GLYMA_05G033500, aminobutyraldehyde dehydrogenase, Glycine max [I1JZW5]

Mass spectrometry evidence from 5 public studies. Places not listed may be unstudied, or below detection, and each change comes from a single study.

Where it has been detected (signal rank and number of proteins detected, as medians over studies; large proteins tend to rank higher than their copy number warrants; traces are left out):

  alternative protein food [#440 of 4300 (1 study)]
  tofu [#280 of 1300 (1 study)]
  leaf [#400 of 1800 (3 studies, 360 to 520)]
  miso (microbial community with Glycine max) [#400 of 1200 (1 study)]
  leaf (Glycine max with Tetranychus urticae) [#500 of 840 (1 study)]